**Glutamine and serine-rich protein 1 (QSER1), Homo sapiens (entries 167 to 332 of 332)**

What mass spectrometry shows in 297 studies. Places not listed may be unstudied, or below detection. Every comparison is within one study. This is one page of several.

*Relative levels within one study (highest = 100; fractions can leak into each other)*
• HCC1187 cells 100, HCC1954 cells 74, HCC1569 cells 67, LCC2 cells 55, down to HCC70 cells 38
• SUM149PT cells 100, BT-20 cells 55, CAL-51 cells 36, MDA-MB-157 cells 34, down to HCC1419 cells 24
• MDA-MB-468 cells 100, HCC1599 cells 78, HCC2157 cells 66, BT-549 cells 58, down to HCC1937 cells 48
• induced pluripotent stem cells 100, embryoid bodies 82, foreskin fibroblasts 33
• embryonic stem cells 100, embryoid bodies 67, foreskin fibroblasts 50
• 697 cells 100, REH cells 88, RCH-ACV cells 81, TANOUE cells 74, down to TALL-104 cells 30
• SU.86.86 cells 100, KYSE-270 cells 99, COR-L24 cells 74, TT cells 1
• induced pluripotent stem cells 100, iPSC-derived endothelial cells 6
• SK-MEL-147 cells 100, NCI-H1975 cells 73, BLM cells 68, A431 cells 54, down to Jurkat cells 24
• MIA PaCa-2 cells 100, PANC-1 cells 65, SW1990 cells 58, Panc 10.05 cells 28, down to AsPC-1 cells 14
• fractions of neural stem cells: nucleus 100, whole 31, cytosol 15
• fractions of HEK293T cells: whole 100, microsomes 84, REEP5-positive ER membrane vesicles 49

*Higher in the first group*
• primary B cells isolated from human peripheral blood and cultured | EBV infection (2 days) vs uninfected | 1.8× (n=3)
• primary B cells isolated from human peripheral blood and cultured | EBV infection (4 days) vs uninfected | 2.4× (n=3)
• primary B cells isolated from human peripheral blood and cultured | EBV infection (7 days) vs uninfected | 2.6× (n=3)
• primary B cells isolated from human peripheral blood and cultured | EBV infection (14 days) vs uninfected | 2.4× (n=3)
• crude chromatin fraction of human HEK293 cells | heat shock vs control | 2.9× (n=3)
• crude chromatin fraction of human HEK293 cells | heat shock followed by recovery vs control | 2.2× (n=3)
• human hTERT-RPE-1 cells synchronised with palbociclib | 15 h (M/early G1) vs 0 h after release from palbociclib arrest | 1.3× (n=2)
• early-stage non-small cell lung cancer tumours | squamous cell carcinoma vs adenocarcinoma | 1.3× (n=32)
• early-stage non-small cell lung cancer tumours | large cell neuroendocrine carcinoma vs adenocarcinoma | 1.8× (n=10)
• chromatin fraction of human U2OS ARH3 knockout cells | olaparib vs DMSO, both ARH3 knockout with 90 min H2O2 | 1.8× (n=4)

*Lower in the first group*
• human 1BR3-hTERT immortalized fibroblasts | 6 Gy irradiation (48 h) vs untreated, in PBRM1 knockout cells | 2.1× (n=2)
• human A549 lung adenocarcinoma cells | bleomycin (60 ug/mL, 72 h) vs DMSO control | 1.6× (n=5)
• 10-week cortical organoids differentiated from human induced pluripotent stem cells vs human induced pluripotent stem cells (UCLiOO017-A-1 line) | cortical organoids (IDMA medium) vs undifferentiated iPSCs | quantified only in iPSC (n=3)
• human DU145 prostate cancer cells | menadione vs untreated | 3.3× (n=4)
• embryoid bodies differentiated from human H9 embryonic stem cells vs human H9 embryonic stem cells | embryoid body differentiation vs undifferentiated stem cells | 1.5× (n=3)
• embryoid bodies differentiated from human HS980 embryonic stem cells vs human HS980 embryonic stem cells | embryoid body differentiation vs undifferentiated stem cells | 1.6× (n=3)
• human H9 embryonic stem cells grown on Matrigel after passage on mouse feeder fibroblasts | DAP5 shRNA knockdown vs non-targeting shRNA | 1.5× (n=4)
• patient-derived GNS166 glioma stem cells cultured as adherent neural stem cell cultures | 5 µM FRB44 vs untreated | 1.6× (n=4)
• patient-derived GNS166 glioma stem cells cultured as adherent neural stem cell cultures | 5 µM FRB56 vs untreated | 2× (n=4)
• human HEK293 wild-type cells | hypoxia (1% O2, 1 week) vs normoxia (21% O2) | 1.6× (n=3)
• human HEK293T cells | MG132 vs DMSO in cysteine-free medium | 1.6× (n=4)
• human HMC3 microglial cells | narciclasine (24 h) vs DMSO | 1.7× (n=3)
• human HMC3 microglial cells | Torin2 (24 h) vs DMSO | 1.9× (n=3)
• human HT29 colorectal cancer cells | PHD2 and GSTP1 double knockout vs control | 1.8× (n=3)
• NP-40-insoluble fraction of human IMR90 lung fibroblasts | replicative senescent vs proliferative | 1.8× (n=4)
• NP-40-insoluble fraction of human IMR90 lung fibroblasts | replicative senescent vs proliferative, both ATP-supplemented | 2.3× (n=4)
• total lysate of human IMR90 lung fibroblasts | replicative senescent vs proliferative | 1.5× (n=4)
• proliferative early-passage human IMR90 lung fibroblasts | Inflachromene (5 days) vs untreated | 2.3× (n=3)
• proliferative early-passage human IMR90 lung fibroblasts | DMAG-17 (3 days) vs untreated | 1.5× (n=3)
• proliferative early-passage human IMR90 lung fibroblasts | serum starvation (0.01% FBS, 1 day) vs complete medium | 1.9× (n=3)
• human IMR90 lung fibroblasts | replicative senescence vs proliferative cells | 1.8× (n=4)
• human hiPSC-derived Ngn2-induced neurons vs human hiPSCs | Ngn2-induced neurons (18 days) vs hiPSCs | 3.1× (n=2)
• H9 human embryonic stem cells differentiating into induced neurons by NGN2 induction | day 1 vs day 0 of neuronal differentiation | 1.3× (n=2)
• H9 human embryonic stem cells differentiating into induced neurons by NGN2 induction | day 2 vs day 0 of neuronal differentiation | 1.9× (n=2)
• H9 human embryonic stem cells differentiating into induced neurons by NGN2 induction | day 4 vs day 0 of neuronal differentiation | 2.1× (n=2)
• H9 human embryonic stem cells differentiating into induced neurons by NGN2 induction | day 6 vs day 0 of neuronal differentiation | 2.1× (n=2); this study has 3 more such comparisons
• human iPSC-derived cells carrying doxycycline-inducible NGN2, cultured feeder-free | day 7 of neuronal induction vs undifferentiated iPSCs | 7.4× (n=3)
• human iPSC-derived cells carrying doxycycline-inducible NGN2, cultured feeder-free | day 14 of neuronal induction vs undifferentiated iPSCs | 7.4× (n=3)
• human iPSC-derived endothelial cells vs human induced pluripotent stem cells | iPSC-derived endothelial cells (day 21) vs undifferentiated iPSCs | 14× (n=3)
• human induced pluripotent stem cells differentiated into keratinocytes in culture | day 17 of differentiation vs day 0 | 5× (n=5)
• human KOLF2.1J iPSCs differentiated into neurons in culture | day 7 of neuronal differentiation vs undifferentiated iPSCs | 3.1× (n=5)
• human KOLF2.1J iPSCs differentiated into neurons in culture | day 14 of neuronal differentiation vs undifferentiated iPSCs | 3.4× (n=5)
• human KOLF2.1J iPSCs differentiated into neurons in culture | day 21 of neuronal differentiation vs undifferentiated iPSCs | 4.5× (n=5)
• human NGN3-inducible iPSC-derived neurons (NGN3m line) differentiated in culture | day 3 vs day 0 of doxycycline-induced NGN3 differentiation | 2.4× (n=3)
• human NGN3-inducible iPSC-derived neurons (NGN3m line) differentiated in culture | day 5 vs day 0 of doxycycline-induced NGN3 differentiation | 5.2× (n=3)
• human NGN3-inducible iPSC-derived neurons (NGN3m line) differentiated in culture | day 5 vs day 3 of doxycycline-induced NGN3 differentiation | 2.1× (n=3)
• human Ff-I01 iPSCs differentiated into hepatocyte-like cells in 2D culture | day 4 of differentiation vs day 0 iPSCs | 3.9× (n=2)
• human Ff-I01 iPSCs differentiated into hepatocyte-like cells in 2D culture | day 7 of differentiation vs day 0 iPSCs | 3.9× (n=3)
• human Ff-I01 iPSCs differentiated into hepatocyte-like cells in 2D culture | day 9 of differentiation vs day 0 iPSCs | 3.3× (n=3)
• human Ff-I01 iPSCs differentiated into hepatocyte-like cells in 2D culture | day 11 of differentiation vs day 0 iPSCs | 3.7× (n=3); this study has 3 more such comparisons
• human K029A melanoma cells | chronic BRAF-inhibitor resistant vs parental, both DMSO-treated | 1.5× (n=3)
• NP-40-soluble proteins of human K562 cells | heat shock (0 h recovery) vs mock shock | 2× (n=3)
• NP-40-soluble proteins of human K562 cells | heat shock (1 h recovery) vs mock shock | 1.6× (n=3)
• NP-40-soluble proteins of human K562 cells | heat shock (2 h recovery) vs mock shock | 1.7× (n=3)
• immortalized human KM155C25 skeletal muscle satellite cells | differentiation day 1 (24 h) vs proliferating myoblasts (day -1) | 1.3× (n=3)
• immortalized human KM155C25 skeletal muscle satellite cells | differentiation day 2 (48 h) vs proliferating myoblasts (day -1) | 1.5× (n=3)
• immortalized human KM155C25 skeletal muscle satellite cells | differentiation day 3 (72 h) vs proliferating myoblasts (day -1) | 1.6× (n=3)
• immortalized human KM155C25 skeletal muscle satellite cells | differentiation day 4 (96 h) vs proliferating myoblasts (day -1) | 1.8× (n=3)
• human LNCaP cells | compound T (48 h) vs DMSO | 2.1× (n=3)
• human LUHMES cells differentiated towards neurons in culture | day 15 of differentiation vs day 0, wild type | 2× (n=3)
• human MCF10A cells | TGF-β1 (10 days) vs untreated | 1.5× (n=2)
• human MCF7 breast cancer cells | STARD7 shRNA knockdown vs control shRNA | quantified only in control (n=3)
• human MCF7 breast cancer cells | long-term estrogen-deprived (LTED) cells in their own estrogen-free medium vs parental cells in normal medium | 1.8× (n=3)
• human MDA-MB-231 breast cancer cells | CD44 siRNA knockdown vs control | 1.4× (n=3)
• human MDA-MB-231 breast cancer cells | palbociclib (7 days) vs DMSO, in serum-containing medium | 3× (n=2)
• human MDA-MB-231 breast cancer cells | palbociclib (7 days) vs DMSO, serum-free medium for the last 24 h | 2.4× (n=3)
• human MM.1S multiple myeloma cells | palbociclib (24 h) vs DMSO | 1.4× (n=2)
• human MM.1S multiple myeloma cells | E14 (1 µM, 18 h) vs DMSO | 1.5× (n=4)
• human NCI-H1944 lung adenocarcinoma cells | IFN-γ (48 h) vs no IFN-γ, both with PTP4A1 siRNA | 1.3× (n=3)
• human PANC-1 pancreatic cancer cells | RMC-7977 (168 h) vs DMSO | 2.3× (n=3)
• pancreatic cells differentiated in vitro from human embryonic stem cell line HUES8 | day 59 duct-like organoids vs day 13 pancreatic progenitors | 1.9× (n=3)
• human PC3 cells | compound T (48 h) vs DMSO | 2.2× (n=3)
• human ReNcell neural stem cells differentiated into neurons | day 3 vs day 0 of neuronal induction, 2D culture | 1.9× (n=2)
• human ReNcell neural stem cells differentiated into neurons | day 8 vs day 0 of neuronal induction, 2D culture | 2.3× (n=2)
• human ReNcell neural stem cells differentiated into neurons | day 18 vs day 0 of neuronal induction, 2D culture | 2.5× (n=2)
• human SH-SY5Y neuroblastoma cells | FT671 vs DMSO, undifferentiated | 1.6× (n=3)
• human SH-SY5Y neuroblastoma cells | differentiation for 10 days vs undifferentiated, wild type | 1.7× (n=3)
• human SKBR3 cells | 10-fold excess cysteine vs complete medium (24 h) | 1.7× (n=3)
• human pluripotent stem cells differentiating into cerebral organoids | 4 days vs 0 min of differentiation | 1.7× (n=4)
• human pluripotent stem cells differentiating into cerebral organoids | 8 days vs 0 min of differentiation | 1.7× (n=4)
• human SW1222 colorectal cancer cells | hypoxia vs normoxia, both at pH 6.4 | 2× (n=3)
• human SW1222 colorectal cancer cells | acidic pH 6.4 vs pH 7.4, both in hypoxia | 2× (n=3)
• human U2OS osteosarcoma cells | Nutlin-3a (24 h) vs DMSO, in parental cells | 1.7× (n=10)
• human U2OS osteosarcoma cells | Nutlin-3a (24 h) vs DMSO, in RFX7 knock-out cells | 1.7× (n=10)
• human WI-38 fibroblast cells | aging vs control | 7.6×

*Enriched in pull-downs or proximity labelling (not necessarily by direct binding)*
• streptavidin pull-downs of biotinylated proteins from human A549 cells expressing BRD9-TurboID vs streptavidin pull-downs of biotinylated proteins from human A549 cells expressing mCherry-TurboID | BRD9-TurboID vs mCherry-TurboID control | 3.9× (n=3)
• streptavidin pull-downs of biotinylated proteins from human AD-293 cells transiently expressing BirA* fusions, grown with biotin | BirA*-TLK2 pull-down vs BirA* alone | 2.5× (n=9)
• RNA pull-downs from nuclear extract of human cultured cells | modified AMANZI A RNA pull-down vs sense control RNA pull-down | 2.4× (n=3)
• RNA pull-downs from nuclear extract of human cultured cells | unmodified AMANZI A RNA pull-down vs sense control RNA pull-down | 2.4× (n=3)
• streptavidin pull-downs of biotinylated proteins from fixed human cultured cells | XIST RNA FISH+ labeling vs control | 3.1× (n=3)
• anti-RING1B pull-downs from human fibroblasts vs anti-IgG pull-downs from human fibroblasts | RING1B pull-down vs IgG control, cycling cells | quantified only in Cycling RING1B (n=3)
• anti-RING1B pull-downs from human fibroblasts vs anti-IgG pull-downs from human fibroblasts | RING1B pull-down vs IgG control, quiescent cells | quantified only in Quiescent RING1B (n=3)
• BioID streptavidin pull-downs of BirA*-GR from human Flp-In T-REx 293 cells vs streptavidin pull-downs of BirA* control from human Flp-In T-REx 293 cells | BirA*-GR pull-down vs BirA* alone, both with dexamethasone | 79× (n=2)
• streptavidin pull-downs of BioID-labelled proteins from human Flp-In T-REx 293 cells | PIH1D1 BioID vs EGFP BioID, with FBS | 2.5× (n=3)
• streptavidin pull-downs of biotinylated proteins from human HAP1 cells | TurboID-PARP7 pull-down vs parental cells without TurboID | quantified only in TurboID-PARP7 (n=3)
• streptavidin pull-downs of biotinylated proteins from human HEK293 cells expressing split-TurboID constructs | RAB5C-SAMM50 split-TurboID vs SAMM50 C-terminal half alone, steady state | quantified only in RAB5C-SAMM50 split (n=3)
• GlcNAz click-chemistry pull-downs from human HEK293T cells | GlcNAz labeling vs no GlcNAz | 16× (n=3)
• streptavidin pull-downs from human HEK293T cells transiently expressing BirA* fusion proteins | BirA*-PHF21A pull-down vs BirA*-NLS | 2.8× (n=3)
• streptavidin pull-downs of biotinylated proteins from human HEK293T cells | C-terminal BirA-PAX3-FOXO1 proximity labelling vs BirA alone | 7.2× (n=4)
• anti-GFP pull-downs from human HEK293T cells transiently expressing GFP-fusion proteins | GFP-TRIB3 pull-down vs GFP alone | 13× (n=3)
• anti-GFP pull-downs from human HEK293T cells transiently expressing GFP-fusion proteins | GFP-TRIB3 N-terminal deletion pull-down vs GFP alone | 17× (n=3)
• anti-GFP pull-downs from human HEK293T cells transiently expressing GFP-fusion proteins | GFP-TRIB3 C-terminal deletion pull-down vs GFP alone | 14× (n=3)
• streptavidin pull-downs of biotinylated proteins from human HEK293T cells expressing BioID-Myc constructs | BioID-Myc-EYA4 pull-down vs BioID-Myc alone | 3.1× (n=4)
• BioID streptavidin pull-downs from human HEK293T cells | TRMT112-BirA* pull-down vs BirA* alone | 4.6× (n=5)
• BioID streptavidin pull-downs from human HEK293T cells | TRMT112-BirA* pull-down vs eGFP-BirA* | 4.4× (n=5)
• streptavidin pull-downs of biotinylated proteins from human HEK293T cells expressing miniTurbo fusions | MAFG miniTurbo pull-down (DMSO) vs NLS-miniTurbo control | 8× (n=2)
• streptavidin pull-downs of biotinylated proteins from human HEK293T cells expressing miniTurbo fusions | ZNF746 miniTurbo pull-down (DMSO) vs NLS-miniTurbo control | 22× (n=3)
• streptavidin pull-downs of biotinylated proteins from live human HEK293T cells expressing APEX2 constructs | APEX2-lamin A fusion vs free APEX2 | 3.4× (n=4)
• anti-FLAG pull-downs from nuclear extract of human induced pluripotent stem cells | MBD3-3xFLAG pull-down vs untagged control pull-down | 23× (n=3)
• anti-GFP pull-downs from nuclear extracts of human K562 cells | GFP-LSD1 pull-down vs control pull-down | 2.3× (n=3)
• XO44 probe pull-downs from human MV4-11 cells | 1 µM XO44 probe vs no probe (DMSO only) | quantified only in Probe only (n=2)
• neutravidin pull-downs of biotinylated proteins from human NB4 cells expressing BirA ligase | C/EBPα p42-BirA vs BirA alone | 5.5× (n=8)
• streptavidin pull-downs from human U2OS cell lines stably expressing TurboID constructs | TurboID-PML wild type vs TurboID alone | 4.5× (n=3)
• streptavidin pull-downs from human U2OS cell lines stably expressing TurboID constructs | TurboID-PML 3MAS mutant vs TurboID alone | 15× (n=3)
• streptavidin pull-downs from human U2OS cells expressing myc-BirA* constructs | myc-BirA*-TLE1 proximity labelling vs myc-BirA* alone | 34× (n=2)
• streptavidin pull-downs from human U2OS cells expressing myc-BirA* constructs | myc-BirA*-TLE3 proximity labelling vs myc-BirA* alone | 35× (n=2)

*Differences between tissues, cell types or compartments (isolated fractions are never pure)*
• Homo sapiens | cancer-associated fibroblasts vs cancer cell lines | 2.1× lower (n=3)
• Homo sapiens | fibroblasts vs iPSCs | 3× lower (n=3)
• Homo sapiens | foreskin fibroblasts vs H9 embryonic stem cells | 1.9× lower (n=3)
• Homo sapiens | foreskin fibroblasts vs HS980 embryonic stem cells | 1.6× lower (n=3)
• Homo sapiens HEK293F cells | nuclear fraction vs cytoplasmic fraction | quantified only in nucleus input (n=4)
• human neural stem cells | nucleus vs whole cell input | 3.2× higher (n=4)
• human neural stem cells | nucleus vs cytosol | 6.5× higher (n=4)

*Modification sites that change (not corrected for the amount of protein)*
• K1259 acetylation (Q2KHR3): human HAP1 cells | HDAC3 knockout with catalytically inactive HDAC3 vs wild type | 1.4× higher (n=3)
• K1633 acetylation (Q2KHR3): human HAP1 cells | HDAC3 knockout with catalytically inactive HDAC3 vs wild type | 1.6× higher (n=3)
• K368 acetylation (Q2KHR3): human HAP1 cells | HDAC3 knockout with catalytically inactive HDAC3 vs wild type | 1.3× higher (n=3)
• K598 acetylation (Q2KHR3): human HAP1 cells | MS-275 (3 µM, 24 h) vs untreated | 1.4× lower (n=3)
• K978 acetylation (Q2KHR3): human HAP1 cells | MS-275 (3 µM, 6 h) vs untreated | 1.4× higher (n=3)
• K978 acetylation (Q2KHR3): human HAP1 cells | MS-275 (3 µM, 24 h) vs untreated | 1.5× higher (n=3)
• K978 acetylation (Q2KHR3): human HAP1 cells | HDAC3 knockout with catalytically inactive HDAC3 vs wild type | 1.9× higher (n=3)
• S1211 phosphorylation (Q2KHR3): human pluripotent stem cells differentiating into cerebral organoids | 4 days vs 0 min of differentiation | 1.5× lower (n=4)
• S1211 phosphorylation (Q2KHR3): human pluripotent stem cells differentiating into cerebral organoids | 8 days vs 0 min of differentiation | 1.7× lower (n=4)
• S1211 phosphorylation (Q2KHR3): orthotopic xenograft tumours of human HPAF-II pancreatic cancer cells in NSG mice | ETC-159 (56 h) vs vehicle | 1.8× lower (n=5)
• S1230 and/or S1231 phosphorylation (Q2KHR3): human 5637 bladder cancer cells | hypoxia and glucose deprivation vs normoxia and glucose-replete | 2.2× lower (n=3)
• S1230 and/or S1231 phosphorylation (Q2KHR3): human SW-480 colorectal adenocarcinoma cells | LB-100 (4 µM, 12 h) vs untreated | 1.8× lower (n=4)
• S586 phosphorylation (Q2KHR3): human RPE-1 retinal pigment epithelial cells | kinase-dead DYRK1A(K188R)-SFB vs wild-type DYRK1A-SFB overexpression | 2.4× higher (n=4)
• S615 phosphorylation (Q2KHR3): human cardiac myocytes (HCM) in culture | 10% serum (10 min) vs untreated | 1.7× higher (n=4)
• S615 phosphorylation (Q2KHR3): human DLD-1 cells | 10% serum (10 min) vs untreated | 2.8× higher (n=4)
• S615 phosphorylation (Q2KHR3): human HCT116 cells | Salmonella infection (30 min) vs uninfected | 6.3× higher (n=3)
• S615 phosphorylation (Q2KHR3): human HCT116 cells | Salmonella infection (2 h) vs uninfected | 2.9× higher (n=3)
• S615 phosphorylation (Q2KHR3): human HCT116 cells | Salmonella infection for 2 h vs 30 min | 2.2× lower (n=3)
• S615 phosphorylation (Q2KHR3): human ML-1 cells | 10% serum (10 min) vs untreated | 1.8× higher (n=4)
• S615 phosphorylation (Q2KHR3): human retinal pigment epithelial cells | USP7 inhibitor (4 h) vs untreated | 1.5× higher (n=2)
• S615 phosphorylation (Q2KHR3): human retinal pigment epithelial cells | okadaic acid vs untreated | 1.3× higher (n=3)
• S615 phosphorylation (Q2KHR3): human RPE-1 retinal pigment epithelial cells | DYRK1A(WT)-SFB overexpression vs parental | 2.7× lower (n=4)
• S615 phosphorylation (Q2KHR3): human RPE-1 retinal pigment epithelial cells | kinase-dead DYRK1A(K188R)-SFB vs wild-type DYRK1A-SFB overexpression | 1.9× higher (n=4)
• S615 phosphorylation (Q2KHR3): human pluripotent stem cells differentiating into cerebral organoids | 1 day vs 0 min of differentiation | 1.3× lower (n=4)
• S615 phosphorylation (Q2KHR3): human pluripotent stem cells differentiating into cerebral organoids | 8 days vs 0 min of differentiation | 2× lower (n=4)
• S931 phosphorylation (Q2KHR3): human OVCAR5 ovarian cancer cells | cisplatin for 24 h vs untreated, V5-CT45 cells | 2.2× lower (n=4)
• S987 phosphorylation (Q2KHR3): human pluripotent stem cells differentiating into cerebral organoids | 4 days vs 0 min of differentiation | 1.3× lower (n=4)
• S987 phosphorylation (Q2KHR3): human pluripotent stem cells differentiating into cerebral organoids | 8 days vs 0 min of differentiation | 1.4× lower (n=4)
• T1341 and/or S1348 phosphorylation (Q2KHR3): human PANC-1 pancreatic carcinoma cells | vvDD-IL2 vaccinia virus infection vs mock | 1.4× lower (n=4)
• T1341 and/or S1348 phosphorylation (Q2KHR3): human RPE-1 retinal pigment epithelial cells | DYRK1A(WT)-SFB overexpression vs parental | 1.7× lower (n=4)
• T1341 and/or S1348 phosphorylation (Q2KHR3): human RPE-1 retinal pigment epithelial cells | kinase-dead DYRK1A(K188R)-SFB vs wild-type DYRK1A-SFB overexpression | 1.4× higher (n=4)